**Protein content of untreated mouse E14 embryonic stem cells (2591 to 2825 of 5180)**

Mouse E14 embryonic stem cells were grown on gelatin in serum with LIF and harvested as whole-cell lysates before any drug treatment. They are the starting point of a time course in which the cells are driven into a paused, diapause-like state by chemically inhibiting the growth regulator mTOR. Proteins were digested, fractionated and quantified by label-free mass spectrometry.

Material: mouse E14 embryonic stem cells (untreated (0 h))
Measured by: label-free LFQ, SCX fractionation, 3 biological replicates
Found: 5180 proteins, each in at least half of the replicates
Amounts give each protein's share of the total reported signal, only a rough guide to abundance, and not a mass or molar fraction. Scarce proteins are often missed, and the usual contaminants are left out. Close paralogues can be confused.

| gene | protein name | share (ppm) | seen in |
| --- | --- | --- | --- |
| Dmap1 | DNA methyltransferase 1-associated protein 1 | 22 | 3/3 |
| Mrpl37 | Large ribosomal subunit protein mL37 | 22 | 3/3 |
| Asl | Argininosuccinate lyase | 22 | 3/3 |
| Imp3 | U3 small nucleolar ribonucleoprotein protein IMP3 | 22 | 3/3 |
| Serpinb9b | R86 | 22 | 3/3 |
| Ampd2 | AMP deaminase 2 | 22 | 3/3 |
| Tarbp2 | RISC-loading complex subunit TARBP2 | 22 | 3/3 |
| Mapk14 | Mitogen-activated protein kinase 14 | 22 | 3/3 |
| Sp1 | Transcription factor Sp1 | 22 | 3/3 |
| Wdr33 | pre-mRNA 3' end processing protein WDR33 | 22 | 3/3 |
| Tmsb15b1 | Thymosin beta | 22 | 3/3 |
| Myo5a | Unconventional myosin-Va | 22 | 3/3 |
| Tra2a | Transformer-2 protein homolog alpha | 21 | 3/3 |
| Plekhf2 | Pleckstrin homology domain-containing family F member 2 | 21 | 3/3 |
| Polr3e | DNA-directed RNA polymerase III subunit RPC5 | 21 | 3/3 |
| Bend3 | BEN domain-containing protein 3 | 21 | 3/3 |
| Smn1 | Survival motor neuron protein | 21 | 3/3 |
| Dbn1 | Drebrin | 21 | 3/3 |
| Hp1bp3 | Heterochromatin protein 1-binding protein 3 | 21 | 3/3 |
| Ppp2r5c | Serine/threonine-protein phosphatase 2A 56 kDa regulatory subunit gamma isoform | 21 | 3/3 |
| Hspg2 | Basement membrane-specific heparan sulfate proteoglycan core protein | 21 | 3/3 |
| Aaas | Aladin | 21 | 3/3 |
| Ints8 | Integrator complex subunit 8 | 21 | 3/3 |
| Yrdc | Threonylcarbamoyl-AMP synthase | 21 | 3/3 |
| Tfe3 | Transcription factor E3 | 21 | 3/3 |
| Prkab1 | 5'-AMP-activated protein kinase subunit beta-1 | 21 | 3/3 |
| Lama1 | Laminin subunit alpha-1 | 21 | 3/3 |
| Pip4k2b | Phosphatidylinositol 5-phosphate 4-kinase type-2 beta | 21 | 3/3 |
| Kdm2b | Lysine-specific demethylase 2B | 21 | 3/3 |
| Rbx1 | E3 ubiquitin-protein ligase RBX1 | 21 | 3/3 |
| Cog7 | Conserved oligomeric Golgi complex subunit 7 | 21 | 3/3 |
| Armc6 | Armadillo repeat-containing protein 6 | 21 | 3/3 |
| Dna2 | DNA replication ATP-dependent helicase/nuclease DNA2 | 21 | 3/3 |
| Mrps6 | Small ribosomal subunit protein bS6m | 21 | 3/3 |
| Mtfr1l | Mitochondrial fission regulator 1-like | 21 | 3/3 |
| Ahdc1 | Transcription factor Gibbin | 21 | 3/3 |
| Iscu | Iron-sulfur cluster assembly enzyme ISCU | 21 | 3/3 |
| Rap1a | Ras-related protein Rap-1A | 21 | 3/3 |
| Ccnh | Cyclin-H | 21 | 3/3 |
| Mnd1 | Meiotic nuclear division protein 1 homolog | 21 | 3/3 |
| Uri1 | Unconventional prefoldin RPB5 interactor | 21 | 3/3 |
| Ubac1 | Ubiquitin-associated domain-containing protein 1 | 21 | 3/3 |
| Anapc4 | Anaphase-promoting complex subunit 4 | 21 | 3/3 |
| Men1 | Menin | 21 | 3/3 |
| Pals2 | Protein PALS2 | 21 | 3/3 |
| Swap70 | Switch-associated protein 70 | 21 | 3/3 |
| Atm | Serine-protein kinase ATM | 21 | 3/3 |
| Jam2 | Junctional adhesion molecule B | 21 | 3/3 |
| Gsk3b | Glycogen synthase kinase-3 beta | 21 | 3/3 |
| Paxip1 | PAX-interacting protein 1 | 21 | 3/3 |
| Tma16 | Translation machinery-associated protein 16 | 21 | 3/3 |
| Surf2 | Surfeit locus protein 2 | 21 | 3/3 |
| Hgs | Hepatocyte growth factor-regulated tyrosine kinase substrate | 21 | 3/3 |
| Cnot4 | CCR4-NOT transcription complex subunit 4 | 21 | 3/3 |
| Ppm1b | Protein phosphatase 1B | 21 | 3/3 |
| Ifitm2 | Interferon-induced transmembrane protein 2 | 21 | 3/3 |
| Golph3 | Golgi phosphoprotein 3 | 21 | 3/3 |
| Smg7 | Nonsense-mediated mRNA decay factor SMG7 | 21 | 3/3 |
| Khdc3 | KH domain-containing protein 3 | 21 | 3/3 |
| Dhrs1 | Dehydrogenase/reductase SDR family member 1 | 20 | 3/3 |
| Ssna1 | Microtubule nucleation factor SSNA1 | 20 | 3/3 |
| Prkacb/Prkaca | cAMP-dependent protein kinase catalytic subunit beta | 20 | 3/3 |
| Cpsf7 | Cleavage and polyadenylation specificity factor subunit 7 | 20 | 3/3 |
| Nova2 | RNA-binding protein Nova-2 | 20 | 3/3 |
| Map1lc3b | Microtubule-associated protein 1 light chain 3 beta | 20 | 3/3 |
| Ubqln2 | Ubiquilin-2 | 20 | 3/3 |
| Dnajc24 | DnaJ homolog subfamily C member 24 | 20 | 3/3 |
| Kdm3b | Lysine-specific demethylase 3B | 20 | 3/3 |
| Rbm12b1 | RNA-binding protein 12B-A | 20 | 3/3 |
| Exosc4 | Exosome complex component RRP41 | 20 | 3/3 |
| Lamp1 | Lysosome-associated membrane glycoprotein 1 | 20 | 3/3 |
| Vps16 | Vacuolar protein sorting-associated protein 16 homolog | 20 | 3/3 |
| Znf518b | Zinc finger protein 518B | 20 | 3/3 |
| Nmt2 | Glycylpeptide N-tetradecanoyltransferase 2 | 20 | 3/3 |
| Ngly1 | Peptide-N(4)-(N-acetyl-beta-glucosaminyl)asparagine amidase | 20 | 2/3 |
| Ylpm1 | YLP motif-containing protein 1 | 20 | 3/3 |
| Pakap | PALM2-AKAP2 fusion protein | 20 | 3/3 |
| Polr3f | DNA-directed RNA polymerase III subunit RPC6 | 20 | 3/3 |
| Bag5 | BAG family molecular chaperone regulator 5 | 20 | 3/3 |
| Gtf3c4 | General transcription factor 3C polypeptide 4 | 20 | 3/3 |
| Osgep | tRNA N6-adenosine threonylcarbamoyltransferase | 20 | 3/3 |
| Daxx | Death domain-associated protein 6 | 20 | 3/3 |
| Mrps2 | Small ribosomal subunit protein uS2m | 20 | 3/3 |
| Mettl13 | eEF1A lysine and N-terminal methyltransferase | 20 | 3/3 |
| Pask | PAS domain-containing serine/threonine-protein kinase | 20 | 3/3 |
| Eif4a2 | Eukaryotic initiation factor 4A-II | 20 | 3/3 |
| Atp5f1e | ATP synthase F(1) complex subunit epsilon, mitochondrial | 20 | 3/3 |
| Tnks1bp1 | 182 kDa tankyrase-1-binding protein | 20 | 3/3 |
| Xrn1 | 5'-3' exoribonuclease 1 | 20 | 3/3 |
| Mrpl55 | Large ribosomal subunit protein mL55 | 20 | 3/3 |
| Mrpl30 | Large ribosomal subunit protein uL30m | 20 | 3/3 |
| Nt5c3b | 7-methylguanosine phosphate-specific 5'-nucleotidase | 20 | 3/3 |
| Gltp | Glycolipid transfer protein | 20 | 3/3 |
| Sgo2a | Shugoshin 2A | 20 | 3/3 |
| Timm23 | Mitochondrial import inner membrane translocase subunit Tim23 | 20 | 3/3 |
| Emsy | BRCA2-interacting transcriptional repressor EMSY | 20 | 3/3 |
| Rabif | Guanine nucleotide exchange factor MSS4 | 20 | 3/3 |
| Ufc1 | Ubiquitin-fold modifier-conjugating enzyme 1 | 20 | 3/3 |
| Yeats2 | YEATS domain-containing protein 2 | 20 | 3/3 |
| Gna13 | Guanine nucleotide-binding protein subunit alpha-13 | 20 | 3/3 |
| Psmg3 | Proteasome assembly chaperone 3 | 20 | 3/3 |
| Dhx38 | Pre-mRNA-splicing factor ATP-dependent RNA helicase PRP16 | 20 | 3/3 |
| Gtf2h1 | General transcription factor IIH subunit 1 | 20 | 3/3 |
| Utp11 | Probable U3 small nucleolar RNA-associated protein 11 | 20 | 3/3 |
| Mybl2 | Myb-related protein B | 20 | 3/3 |
| Cdc23 | Cell division cycle protein 23 homolog | 20 | 3/3 |
| Ensa | Alpha-endosulfine | 20 | 3/3 |
| Zmym2 | Zinc finger MYM-type protein 2 | 20 | 3/3 |
| Brca2 | Breast cancer type 2 susceptibility protein homolog | 20 | 3/3 |
| Tsn | Translin | 20 | 3/3 |
| Kdm2a | Lysine-specific demethylase 2A | 20 | 3/3 |
| Zranb2 | Zinc finger Ran-binding domain-containing protein 2 | 20 | 3/3 |
| Git1 | ARF GTPase-activating protein GIT1 | 20 | 3/3 |
| Cdk7 | Cyclin-dependent kinase 7 | 20 | 3/3 |
| Mepce | 7SK snRNA methylphosphate capping enzyme | 20 | 3/3 |
| Trip11 | Thyroid hormone receptor interactor 11 | 20 | 3/3 |
| Sec24a | Protein transport protein Sec24A | 20 | 3/3 |
| Epb41l1 | Band 4.1-like protein 1 | 20 | 3/3 |
| Psmg2 | Proteasome assembly chaperone 2 | 20 | 3/3 |
| Ubp1 | Upstream-binding protein 1 | 19 | 3/3 |
| Ythdc1 | YTH domain-containing protein 1 | 19 | 3/3 |
| Hsd17b11 | Estradiol 17-beta-dehydrogenase 11 | 19 | 3/3 |
| Dhodh | Dihydroorotate dehydrogenase (quinone), mitochondrial | 19 | 3/3 |
| Lrch2 | Leucine-rich repeat and calponin homology domain-containing protein 2 | 19 | 3/3 |
| Glrx | Glutaredoxin-1 | 19 | 3/3 |
| Sumf2 | Inactive C-alpha-formylglycine-generating enzyme 2 | 19 | 3/3 |
| Lss | Lanosterol synthase | 19 | 3/3 |
| Ndufb3 | NADH dehydrogenase [ubiquinone] 1 beta subcomplex subunit 3 | 19 | 3/3 |
| Dph6 | Diphthine--ammonia ligase | 19 | 3/3 |
| Vps26a | Vacuolar protein sorting-associated protein 26A | 19 | 3/3 |
| Dpysl2 | Dihydropyrimidinase-related protein 2 | 19 | 3/3 |
| Iah1 | Isoamyl acetate-hydrolyzing esterase 1 homolog | 19 | 3/3 |
| Arhgap35 | Rho GTPase-activating protein 35 | 19 | 3/3 |
| Memo1 | Protein MEMO1 | 19 | 3/3 |
| Rasa1 | Ras GTPase-activating protein 1 | 19 | 3/3 |
| Cox17 | Cytochrome c oxidase copper chaperone | 19 | 2/3 |
| Dhtkd1 | 2-oxoadipate dehydrogenase complex component E1 | 19 | 3/3 |
| Rbm6 | RNA binding motif protein 6 | 19 | 3/3 |
| Rab3gap1 | Rab3 GTPase-activating protein catalytic subunit | 19 | 3/3 |
| Sfswap | Splicing factor, suppressor of white-apricot homolog | 19 | 3/3 |
| Rab10 | Ras-related protein Rab-10 | 19 | 3/3 |
| Itpk1 | Inositol-tetrakisphosphate 1-kinase | 19 | 3/3 |
| Nnt | NAD(P) transhydrogenase, mitochondrial | 19 | 3/3 |
| Chmp3 | Charged multivesicular body protein 3 | 19 | 3/3 |
| Spats2 | Spermatogenesis-associated serine-rich protein 2 | 19 | 3/3 |
| Stk38 | Serine/threonine-protein kinase 38 | 19 | 3/3 |
| Epcam | Epithelial cell adhesion molecule | 19 | 3/3 |
| Hint2 | Adenosine 5'-monophosphoramidase HINT2 | 19 | 3/3 |
| Prpf38a | Pre-mRNA-splicing factor 38A | 19 | 3/3 |
| Ddx31 | ATP-dependent DNA helicase DDX31 | 19 | 3/3 |
| Eif4enif1 | Eukaryotic translation initiation factor 4E transporter | 19 | 3/3 |
| Enox1 | Ecto-NOX disulfide-thiol exchanger 1 | 19 | 3/3 |
| Rps6ka3 | Ribosomal protein S6 kinase alpha-3 | 19 | 3/3 |
| Trub1 | Pseudouridylate synthase TRUB1 | 19 | 3/3 |
| Gemin2 | Gem-associated protein 2 | 19 | 3/3 |
| Arfgap2 | ADP-ribosylation factor GTPase-activating protein 2 | 19 | 3/3 |
| Asrgl1 | Isoaspartyl peptidase/L-asparaginase | 19 | 3/3 |
| Smarca1 | SWI/SNF-related matrix-associated actin-dependent regulator of chromatin subfamily A member 1 | 19 | 3/3 |
| Acadvl | Very long-chain specific acyl-CoA dehydrogenase, mitochondrial | 19 | 3/3 |
| Eppk1 | Epiplakin | 19 | 3/3 |
| Phip | PH-interacting protein | 19 | 3/3 |
| Tpm2 | Tropomyosin beta chain | 19 | 3/3 |
| Grpel2 | GrpE protein homolog 2, mitochondrial | 19 | 3/3 |
| Pam16 | Mitochondrial import inner membrane translocase subunit TIM16 | 19 | 3/3 |
| Rsl24d1 | Probable ribosome biogenesis protein RLP24 | 19 | 3/3 |
| Helb | DNA helicase B | 19 | 3/3 |
| Htatsf1 | 17S U2 SnRNP complex component HTATSF1 | 19 | 3/3 |
| Cdk5 | Cyclin-dependent kinase 5 | 19 | 3/3 |
| Uqcc1 | Ubiquinol-cytochrome c reductase complex assembly factor 1 | 19 | 3/3 |
| Rock2 | Rho-associated protein kinase 2 | 19 | 3/3 |
| Trappc8 |  | 19 | 3/3 |
| Ugp2 | UTP--glucose-1-phosphate uridylyltransferase | 19 | 3/3 |
| Klc4 | Kinesin light chain 4 | 19 | 3/3 |
| Slk | STE20-like serine/threonine-protein kinase | 19 | 3/3 |
| Kdsr | 3-ketodihydrosphingosine reductase | 18 | 3/3 |
| Nup210 | Nuclear pore membrane glycoprotein 210 | 18 | 3/3 |
| Tpm1 | Tropomyosin alpha-1 chain | 18 | 3/3 |
| Rab21 | Ras-related protein Rab-21 | 18 | 3/3 |
| Aff4 | AF4/FMR2 family member 4 | 18 | 3/3 |
| Nsmce3 | Non-structural maintenance of chromosomes element 3 homolog | 18 | 3/3 |
| Mfn1 | Mitofusin-1 | 18 | 3/3 |
| Ptgr1 | Prostaglandin reductase 1 | 18 | 3/3 |
| Wiz | Protein Wiz | 18 | 3/3 |
| Nck1 | SH2/SH3 adapter protein Nck1 | 18 | 3/3 |
| Reps1 | RalBP1-associated Eps domain-containing protein 1 | 18 | 3/3 |
| Plcb4 | Phosphoinositide phospholipase C | 18 | 3/3 |
| Knl1 | Outer kinetochore KNL1 complex subunit KNL1 | 18 | 3/3 |
| Chchd3 | MICOS complex subunit Mic19 | 18 | 3/3 |
| Ggct | Gamma-glutamylcyclotransferase | 18 | 3/3 |
| Fbxl19 | F-box/LRR-repeat protein 19 | 18 | 3/3 |
| Rpp38 | Ribonuclease P protein subunit p38 | 18 | 3/3 |
| Tppp3 | Tubulin polymerization-promoting protein family member 3 | 18 | 3/3 |
| Apeh | Acylamino-acid-releasing enzyme | 18 | 3/3 |
| Pdxk | Pyridoxal kinase | 18 | 3/3 |
| Pop4 | Ribonuclease P protein subunit p29 | 18 | 2/3 |
| Cdk6 | Cyclin-dependent kinase 6 | 18 | 3/3 |
| Gemin6 | Gem-associated protein 6 | 18 | 3/3 |
| Klf3 | Krueppel-like factor 3 | 18 | 3/3 |
| Sptlc2 | Serine palmitoyltransferase 2 | 18 | 3/3 |
| Creb1 | Cyclic AMP-responsive element-binding protein 1 | 18 | 3/3 |
| Kdm6a | Lysine-specific demethylase 6A | 18 | 3/3 |
| Dnajb12 | DnaJ homolog subfamily B member 12 | 18 | 3/3 |
| Znf830 | Zinc finger protein 830 | 18 | 3/3 |
| Fam76b | Protein FAM76B | 18 | 3/3 |
| Pcbp4 | Poly(rC)-binding protein 4 | 18 | 3/3 |
| Oxr1 | Oxidation resistance protein 1 | 18 | 3/3 |
| Ndufs2 | NADH dehydrogenase [ubiquinone] iron-sulfur protein 2, mitochondrial | 18 | 3/3 |
| Sec24b | SEC24 homolog B, COPII coat complex component | 18 | 3/3 |
| Dlgap4 | Disks large-associated protein 4 | 18 | 3/3 |
| Cog4 | Conserved oligomeric Golgi complex subunit 4 | 18 | 3/3 |
| Prkci | Protein kinase C iota type | 18 | 3/3 |
| Kank2 | KN motif and ankyrin repeat domain-containing protein 2 | 18 | 3/3 |
| Atp6v0d1 | V-type proton ATPase subunit d 1 | 18 | 3/3 |
| Kdm5c | Lysine-specific demethylase 5C | 18 | 3/3 |
| Creld2 | Protein disulfide isomerase Creld2 | 18 | 3/3 |
| Kyat3 | Kynurenine--oxoglutarate transaminase 3 | 18 | 3/3 |
| Ppfia1 | Ppfia1 protein | 18 | 3/3 |
| Brd1 | Bromodomain-containing protein 1 | 18 | 3/3 |
| Lsm1 | U6 snRNA-associated Sm-like protein LSm1 | 18 | 3/3 |
| Rmdn3 | Regulator of microtubule dynamics protein 3 | 18 | 3/3 |
| Nrde2 | Nuclear exosome regulator NRDE2 | 18 | 3/3 |
| Dock6 | Dedicator of cytokinesis protein 6 | 18 | 3/3 |
| Nemf | Ribosome quality control complex subunit NEMF | 18 | 3/3 |
| Ppp6r1 | Serine/threonine-protein phosphatase 6 regulatory subunit 1 | 18 | 3/3 |
| Ints12 | Integrator complex subunit 12 | 18 | 3/3 |
| Erc1 | ELKS/Rab6-interacting/CAST family member 1 | 18 | 3/3 |
| Mical1 | [F-actin]-monooxygenase MICAL1 | 18 | 3/3 |
| Fn1 | Fibronectin | 18 | 3/3 |
| Max | Protein max | 18 | 3/3 |
| Gak | Cyclin-G-associated kinase | 18 | 3/3 |
| Noa1 | Nitric oxide-associated protein 1 | 18 | 3/3 |
| Ptbp2 | Polypyrimidine tract-binding protein 2 | 18 | 3/3 |
| Nelfcd | Negative elongation factor D | 18 | 3/3 |
| Ubqln4 | Ubiquilin-4 | 18 | 3/3 |
| Rrn3 | RNA polymerase I-specific transcription initiation factor RRN3 | 18 | 3/3 |